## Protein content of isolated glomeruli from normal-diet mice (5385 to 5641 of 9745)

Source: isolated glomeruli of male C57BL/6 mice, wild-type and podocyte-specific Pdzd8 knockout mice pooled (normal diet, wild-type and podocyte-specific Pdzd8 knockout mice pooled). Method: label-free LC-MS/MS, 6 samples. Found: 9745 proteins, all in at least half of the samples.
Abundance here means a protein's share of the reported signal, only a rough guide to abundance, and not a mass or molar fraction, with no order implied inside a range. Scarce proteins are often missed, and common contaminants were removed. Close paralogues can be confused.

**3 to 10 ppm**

| gene | description |
| --- | --- |
| Acvr1 | Activin receptor type-1 |
| Adamts1 | A disintegrin and metalloproteinase with thrombospondin motifs 1 |
| Adcy6 | Adenylate cyclase type 6 |
| Afg2b | ATPase family gene 2 protein homolog B |
| Akr1c14 | 3-alpha-hydroxysteroid dehydrogenase type 1 |
| Alg14 | UDP-N-acetylglucosamine transferase subunit ALG14 |
| Als2cl | ALS2 C-terminal-like protein |
| Ank1 | Ankyrin-1 |
| Ap1s3 | AP-1 complex subunit sigma-3 |
| Arfgap1 | ADP-ribosylation factor GTPase-activating protein 1 |
| Arfip2 | Arfaptin-2 |
| Arhgef25 | Rho guanine nucleotide exchange factor 25 |
| Ascc2 | Activating signal cointegrator 1 complex subunit 2 |
| Aspa | Aspartoacylase |
| Atp8b1 | Phospholipid-transporting ATPase IC |
| Atp9a | Probable phospholipid-transporting ATPase IIA |
| Atxn3 | Ataxin-3 |
| Bbs7 | BBSome complex member BBS7 |
| Bclaf3 | BCLAF1 and THRAP3 family member 3 |
| Bin3 | Bridging integrator 3 |
| Borcs8 | BLOC-1-related complex subunit 8 |
| Brd9 | Bromodomain-containing protein 9 |
| Ca8 | Carbonic anhydrase-related protein |
| Cachd1 | VWFA and cache domain-containing protein 1 |
| Cacna2d2 | Voltage-dependent calcium channel subunit alpha-2/delta-2 |
| Casp12 | Caspase-12 |
| Casp9 | Caspase-9 |
| Cbll1 | E3 ubiquitin-protein ligase Hakai |
| Ccdc12 | Coiled-coil domain-containing protein 12 |
| Ccdc50 | Coiled-coil domain-containing protein 50 |
| Ccdc85c | Coiled-coil domain-containing protein 85C |
| Ccm2 | Cerebral cavernous malformations protein 2 homolog |
| Ccnt1 | Cyclin-T1 |
| Cd14 | Monocyte differentiation antigen CD14 |
| Cdc123 | Translation initiation factor eIF2 assembly protein |
| Cdk19 | Cyclin-dependent kinase 19 |
| Cdk6 | Cyclin-dependent kinase 6 |
| Cdr2 | Cerebellar degeneration-related protein 2 |
| Cdr2l | Cerebellar degeneration-related protein 2-like |
| Cdyl | Chromodomain Y-like protein |
| Cep41 | Centrosomal protein of 41 kDa |
| Cfhr4 | Complement factor H-related 4 |
| Chst14 | Carbohydrate sulfotransferase 14 |
| Ciao1 | Probable cytosolic iron-sulfur protein assembly protein CIAO1 |
| Cmss1 | Protein CMSS1 |
| Coq6 | Ubiquinone biosynthesis monooxygenase COQ6, mitochondrial |
| Coq8a | Atypical kinase COQ8A, mitochondrial |
| Cracr2b | EF-hand calcium-binding domain-containing protein 4A |
| Creld1 | Protein disulfide isomerase Creld1 |
| Crym | Ketimine reductase mu-crystallin |
| Csnk1e | Casein kinase I isoform epsilon |
| Ctnna3 | Catenin alpha-3 |
| Ctsc | Dipeptidyl peptidase 1 |
| Cul7 | Cullin-7 |
| Cx3cl1 | Fractalkine |
| Cyth1 | Cytohesin-1 |
| Dapk2 | Death-associated protein kinase 2 |
| Dcun1d5 | DCN1-like protein 5 |
| Ddr1 | Epithelial discoidin domain-containing receptor 1 |
| Ddx19a | ATP-dependent RNA helicase DDX19A |
| Ddx51 | ATP-dependent RNA helicase DDX51 |
| Dhrs3 | Short-chain dehydrogenase/reductase 3 |
| Dhrsx | Polyprenol dehydrogenase |
| E2f4 | Transcription factor E2F4 |
| Eef1akmt2 | EEF1A lysine methyltransferase 2 |
| Efhd1 | EF-hand domain-containing protein D1 |
| Ehmt1 | Histone-lysine N-methyltransferase EHMT1 |
| Eif2s3y | Eukaryotic translation initiation factor 2 subunit 3, Y-linked |
| Eif4e2 | Eukaryotic translation initiation factor 4E type 2 |
| Ell | RNA polymerase II elongation factor ELL |
| Ep300 | Histone acetyltransferase p300 |
| Ercc1 | DNA excision repair protein ERCC-1 |
| Erg28 | Ergosterol biosynthetic protein 28 homolog |
| Evl | Ena/VASP-like protein |
| Exd2 | Exonuclease 3'-5' domain-containing protein 2 |
| Fam234a | Protein FAM234A |
| Fbln1 | Fibulin-1 |
| Fcf1 | rRNA-processing protein FCF1 homolog |
| Fchsd1 | F-BAR and double SH3 domains protein 1 |
| Fem1b | Protein fem-1 homolog B |
| Fgfr1op2 | FGFR1 oncogene partner 2 homolog |
| Fhit | Bis(5'-adenosyl)-triphosphatase |
| Fitm2 | Acyl-coenzyme A diphosphatase FITM2 |
| Fiz1 | Flt3-interacting zinc finger protein 1 |
| Fkbp7 | Peptidyl-prolyl cis-trans isomerase FKBP7 |
| Fmn1 | Formin-1 |
| Focad | Focadhesin |
| Foxc1 | Forkhead box protein C1 |
| Fxn | Frataxin, mitochondrial |
| Garem1 | GRB2-associated and regulator of MAPK protein |
| Gatb | Glutamyl-tRNA(Gln) amidotransferase subunit B, mitochondrial |
| Gfod2 | Glucose-fructose oxidoreductase domain-containing protein 2 |
| Ghdc | GH3 domain-containing protein |
| Gipc3 | PDZ domain-containing protein GIPC3 |
| Gnb4 | Guanine nucleotide-binding protein subunit beta-4 |
| Gnl3 | Guanine nucleotide-binding protein-like 3 |
| Gpatch1 | G patch domain-containing protein 1 |
| Gpld1 | Phosphatidylinositol-glycan-specific phospholipase D |
| Grsf1 | G-rich sequence factor 1 |
| Gtf2h2 | General transcription factor IIH subunit 2 |
| Hebp1 | Heme-binding protein 1 |
| Hopx | Homeodomain-only protein |
| Hscb | Iron-sulfur cluster co-chaperone protein HscB |
| Ifnar2 | Interferon alpha/beta receptor 2 |
| Isca1 | Iron-sulfur cluster assembly 1 homolog, mitochondrial |
| Isg20l2 | Interferon-stimulated 20 kDa exonuclease-like 2 |
| Itgb1bp1 | Integrin beta-1-binding protein 1 |
| Ivns1abp | Influenza virus NS1A-binding protein homolog |
| Jchain | Immunoglobulin J chain |
| Kat5 | Histone acetyltransferase KAT5 |
| Kdm1b | Lysine-specific histone demethylase 1B |
| Kpna2 | Importin subunit alpha-1 |
| Lrrk1 | Leucine-rich repeat serine/threonine-protein kinase 1 |
| Lsm7 | U6 snRNA-associated Sm-like protein LSm7 |
| Ltbp1 | Latent-transforming growth factor beta-binding protein 1 |
| Lztr1 | Leucine-zipper-like transcriptional regulator 1 |
| Maea | E3 ubiquitin-protein transferase MAEA |
| Mafg | Transcription factor MafG |
| Map2k7 | Dual specificity mitogen-activated protein kinase kinase 7 |
| Map3k11 | Mitogen-activated protein kinase kinase kinase 11 |
| Mark4 | MAP/microtubule affinity-regulating kinase 4 |
| Mast2 | Microtubule-associated serine/threonine-protein kinase 2 |
| Mbnl3 | Muscleblind-like protein 3 |
| Mcee | Methylmalonyl-CoA epimerase, mitochondrial |
| Mcm7 | DNA replication licensing factor MCM7 |
| Med15 | Mediator of RNA polymerase II transcription subunit 15 |
| Med16 | Mediator of RNA polymerase II transcription subunit 16 |
| Med30 | Mediator of RNA polymerase II transcription subunit 30 |
| Mif4gd | MIF4G domain-containing protein |
| Mphosph8 | M-phase phosphoprotein 8 |
| Mrpl34 | Large ribosomal subunit protein bL34m |
| Mrpl45 | Large ribosomal subunit protein mL45 |
| Mrps10 | Small ribosomal subunit protein uS10m |
| Mrps31 | Small ribosomal subunit protein mS31 |
| Mrps7 | Small ribosomal subunit protein uS7m |
| Mrrf | Ribosome-recycling factor, mitochondrial |
| Mrs2 | Magnesium transporter MRS2 homolog, mitochondrial |
| Msl2 | E3 ubiquitin-protein ligase MSL2 |
| Mthfr | Methylenetetrahydrofolate reductase (NADPH) |
| Mtif2 | Translation initiation factor IF-2, mitochondrial |
| Mtmr4 | Phosphatidylinositol-3,5-bisphosphate 3-phosphatase MTMR4 |
| Mttp | Microsomal triglyceride transfer protein large subunit |
| Mtus1 | Microtubule-associated tumor suppressor 1 homolog |
| Mvd | Diphosphomevalonate decarboxylase |
| Naa30 | N-alpha-acetyltransferase 30 |
| Naa38 | N-alpha-acetyltransferase 38, NatC auxiliary subunit |
| Napsa | Napsin-A |
| Ncbp2 | Nuclear cap-binding protein subunit 2 |
| Neu3 | Sialidase-3 |
| Nol9 | Polynucleotide 5'-hydroxyl-kinase NOL9 |
| Nsun6 | tRNA (cytosine(72)-C(5))-methyltransferase NSUN6 |
| Nubp2 | Cytosolic Fe-S cluster assembly factor NUBP2 |
| P10404 | MLV-related proviral Env polyprotein |
| Pars2 | Probable proline--tRNA ligase, mitochondrial |
| Pcsk6 | Proprotein convertase subtilisin/kexin type 6 |
| Pcyox1l | Prenylcysteine oxidase 1-like |
| Pdgfra | Platelet-derived growth factor receptor alpha |
| Phf8 | Histone lysine demethylase PHF8 |
| Phlpp1 | PH domain leucine-rich repeat-containing protein phosphatase 1 |
| Pias1 | E3 SUMO-protein ligase PIAS1 |
| Pih1d1 | PIH1 domain-containing protein 1 |
| Pik3cd | Phosphatidylinositol 4,5-bisphosphate 3-kinase catalytic subunit delta isoform |
| Pla2g6 | 85/88 kDa calcium-independent phospholipase A2 |
| Plekhm1 | Pleckstrin homology domain-containing family M member 1 |
| Polb | DNA polymerase beta |
| Pold3 | DNA polymerase delta subunit 3 |
| Ppcdc | Phosphopantothenoylcysteine decarboxylase |
| Ppp4r3b | Serine/threonine-protein phosphatase 4 regulatory subunit 3B |
| Prmt3 | Protein arginine N-methyltransferase 3 |
| Prpf40b | Pre-mRNA-processing factor 40 homolog B |
| Prr3 | Proline-rich protein 3 |
| Ptpmt1 | Phosphatidylglycerophosphatase and protein-tyrosine phosphatase 1 |
| Pwp1 | Periodic tryptophan protein 1 homolog |
| Rab28 | Ras-related protein Rab-28 |
| Rab29 | Ras-related protein Rab-7L1 |
| Rab3a | Ras-related protein Rab-3A |
| Rab3d | Ras-related protein Rab-3D |
| Rab40c | Ras-related protein Rab-40C |
| Rad17 | Cell cycle checkpoint protein RAD17 |
| Rai1 | Retinoic acid-induced protein 1 |
| Rc3h1 | Roquin-1 |
| Rdh13 | Retinol dehydrogenase 13 |
| Reck | Reversion-inducing cysteine-rich protein with Kazal motifs |
| Retreg2 | Reticulophagy regulator 2 |
| Rfc2 | Replication factor C subunit 2 |
| Rftn2 | Raftlin-2 |
| Ric1 | Guanine nucleotide exchange factor subunit RIC1 |
| Rmdn2 | Regulator of microtubule dynamics protein 2 |
| Rnaseh2b | Ribonuclease H2 subunit B |
| Rnf25 | E3 ubiquitin-protein ligase RNF25 |
| Rpl7l1 | Large ribosomal subunit protein uL30-like 1 |
| Rps27l | Small ribosomal subunit protein eS27-like |
| Rtn1 | Reticulon-1 |
| Rwdd4 | RWD domain-containing protein 4 |
| Rxrb | Retinoic acid receptor RXR-beta |
| Scaf4 | SR-related and CTD-associated factor 4 |
| Scamp3 | Secretory carrier-associated membrane protein 3 |
| Scyl3 | Protein-associating with the carboxyl-terminal domain of ezrin |
| Sdf2 | Stromal cell-derived factor 2 |
| Sema5a | Semaphorin-5A |
| Sestd1 | SEC14 domain and spectrin repeat-containing protein 1 |
| Sgk1 | Serine/threonine-protein kinase Sgk1 |
| Sgsh | Heparan N-sulfatase |
| Sike1 | Suppressor of IKBKE 1 |
| Slc22a6 | Solute carrier family 22 member 6 |
| Slc25a25 | Mitochondrial adenyl nucleotide antiporter SLC25A25 |
| Slc27a1 | Long-chain fatty acid transport protein 1 |
| Slc2a1 | Solute carrier family 2, facilitated glucose transporter member 1 |
| Slc35f6 | Solute carrier family 35 member F6 |
| Slc5a1 | Sodium/glucose cotransporter 1 |
| Smarcad1 | SWI/SNF-related matrix-associated actin-dependent regulator of chromatin subfamily A containing DEAD/H box 1 |
| Smyd1 | Histone-lysine N-methyltransferase Smyd1 |
| Snupn | Snurportin-1 |
| Soat1 | Sterol O-acyltransferase 1 |
| Spg11 | Spatacsin |
| Spryd7 | SPRY domain-containing protein 7 |
| Sqstm1 | Sequestosome-1 |
| Srp19 | Signal recognition particle 19 kDa protein |
| St6galnac3 | Alpha-N-acetylgalactosaminide alpha-2,6-sialyltransferase 3 |
| Stard8 | StAR-related lipid transfer protein 8 |
| Stx11 | Syntaxin-11 |
| Stx17 | Syntaxin-17 |
| Sumf2 | Inactive C-alpha-formylglycine-generating enzyme 2 |
| Suz12 | Polycomb protein Suz12 |
| Svip | Small VCP/p97-interacting protein |
| Taf3 | Transcription initiation factor TFIID subunit 3 |
| Tamm41 | Phosphatidate cytidylyltransferase, mitochondrial |
| Tbc1d9 | TBC1 domain family member 9 |
| Tcp11l2 | T-complex protein 11-like protein 2 |
| Tdp1 | Tyrosyl-DNA phosphodiesterase 1 |
| Tdrkh | Tudor and KH domain-containing protein |
| Telo2 | Telomere length regulation protein TEL2 homolog |
| Tgs1 | Trimethylguanosine synthase |
| Thap12 | 52 kDa repressor of the inhibitor of the protein kinase |
| Tnk2 | Activated CDC42 kinase 1 |
| Tppp | Tubulin polymerization-promoting protein |
| Traf3 | TNF receptor-associated factor 3 |
| Trmt1 | tRNA (guanine(26)-N(2))-dimethyltransferase |
| Tsc22d4 | TSC22 domain family protein 4 |
| Tsr1 | Pre-rRNA-processing protein TSR1 homolog |
| Tubgcp6 | Gamma-tubulin complex component 6 |
| Tvp23b | Golgi apparatus membrane protein TVP23 homolog B |
| Txlng | Gamma-taxilin |
| Ubap2 | Ubiquitin-associated protein 2 |
| Ulk3 | Serine/threonine-protein kinase ULK3 |
| Wrap73 | WD repeat-containing protein WRAP73 |
| Xrcc4 | DNA repair protein XRCC4 |
| Yipf3 | Protein YIPF3 |
| Yipf6 | Protein YIPF6 |
| Ythdc1 | YTH domain-containing protein 1 |
| Zbtb10 | Zinc finger and BTB domain-containing 10 |
| Zbtb2 | Zinc finger and BTB domain-containing 2 |
| Zfyve19 | Abscission/NoCut checkpoint regulator |
| Znf219 | Zinc finger protein 219 |
| Znf593 | Zinc finger protein 593 |
| Znf622 | Cytoplasmic 60S subunit biogenesis factor ZNF622 |
| Zng1 | Zinc-regulated GTPase metalloprotein activator 1 |